## Rattus norvegicus Ist1 (IST1 homolog)

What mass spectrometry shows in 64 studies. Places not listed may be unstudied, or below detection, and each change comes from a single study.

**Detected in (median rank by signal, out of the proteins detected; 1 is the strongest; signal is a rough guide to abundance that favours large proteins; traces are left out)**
- lateral septum — no. 470 of 3800 (1 study)
- NR8383 cells — no. 880 of 6000 (1 study)
- oligodendrocyte precursor cells — no. 790 of 3400 (1 study)
- cultured neuronal cells — no. 1100 of 6300 (1 study)
- urine — no. 640 of 1900 (1 study)
- trigeminal ganglion — no. 1000 of 4800 (1 study)
- kidney — no. 1200 of 5100 (5 studies, 1000 to 1800)
- kidney tubules — no. 1300 of 5900 (1 study)
- Sertoli cells — no. 1100 of 4400 (1 study)
- spleen — no. 910 of 2600 (1 study)
- lung — no. 1400 of 5100 (3 studies, 940 to 1400)
- glomerulus — no. 1500 of 6200 (1 study)
- blood — no. 760 of 1400 (1 study)
- PC12 cells — no. 1100 of 2700 (2 studies, 620 to 1500)
- cerebellar white matter — no. 1500 of 4900 (1 study)
- submandibular gland — no. 1400 of 4700 (1 study)
- cardiomyocytes — no. 1500 of 4700 (2 studies, 1400 to 1600)
- bone marrow mesenchymal stromal cells — no. 1900 of 7300 (1 study)
- spermatids — no. 1400 of 4200 (1 study)
- hippocampus — no. 1500 of 4600 (8 studies, middle half 1300 to 1700)
- INS-1 832/13 cells — no. 1300 of 3200 (1 study)
- spinal cord — no. 1700 of 5500 (4 studies, 480 to 3600)
- spermatocytes — no. 1500 of 4300 (1 study)
- heart primordium — no. 2000 of 7200 (1 study)
- cerebellum molecular layer — no. 1800 of 5100 (1 study)
- primitive heart tube — no. 2200 of 7100 (1 study)
- testis — no. 1400 of 2900 (3 studies, 1100 to 1700)
- frontal cortex — no. 2000 of 5800 (2 studies, 1900 to 2200)
- right atrium — no. 2000 of 5700 (1 study)
- nucleus accumbens — no. 2100 of 5900 (2 studies, 1900 to 2200)
- left atrium — no. 2000 of 5600 (1 study)
- colon — no. 1200 of 1800 (1 study)
- medial amygdala — no. 2000 of 4500 (1 study)
- cardiomyocyte-neuron co-culture — no. 1500 of 2500 (1 study)
- astrocytes — no. 1800 of 3700 (1 study)
- INS-1E cells — no. 3000 of 10000 (1 study)
- heart left ventricle — no. 1800 of 3400 (3 studies, 1600 to 2100)
- heart — no. 2000 of 4500 (6 studies, 780 to 2300)
- cerebral cortex — no. 1900 of 3900 (1 study)
- neocortex — no. 1700 of 3300 (1 study)
- brain — no. 1700 of 3200 (7 studies, 1100 to 2100)
- right ventricle — no. 2200 of 5300 (1 study)
- cortical neurons — no. 2200 of 4700 (1 study)
- left ventricle — no. 2500 of 5400 (1 study)
- INS-1 cells — no. 2400 of 5000 (1 study)
- neurointermediate lobe of pituitary — no. 2900 of 7400 (2 studies, 1900 to 4000)
- cardiac fibroblasts — no. 1800 of 2800 (1 study)
- skeletal muscle — no. 2100 of 3400 (1 study)
- medial prefrontal cortex — no. 2600 of 4500 (1 study)

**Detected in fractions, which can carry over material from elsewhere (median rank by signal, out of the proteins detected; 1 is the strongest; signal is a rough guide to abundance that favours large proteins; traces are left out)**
- BxPC-3 cells, extracellular vesicles (Homo sapiens with Rattus norvegicus) — no. 180 of 960 (1 study)
- cultured neurons, membranes — no. 650 of 2300 (1 study)
- INS-1E cells, cytoplasm — no. 1600 of 6800 (1 study)
- frontal cortex, synaptosomes — no. 1700 of 6700 (1 study)

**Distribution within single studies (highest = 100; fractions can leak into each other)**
- brain 100, lung 86, spleen 85, kidney 78, down to liver 18
- fractions of INS-1E cells: cytoplasm 100, whole 40, nucleus 30, membranes 7

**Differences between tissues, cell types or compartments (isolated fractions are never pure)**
- cytoplasm vs total lysate — Rattus norvegicus INS-1E cells — 1.9x higher (n=3)
- membrane fraction vs total lysate — Rattus norvegicus INS-1E cells — 6.7x lower (n=3)
- liver vs brain — Rattus norvegicus — 5.8x lower (n=8, technical repeats)
- testis vs liver, both fresh frozen — Rattus norvegicus — 2.5x higher (n=4)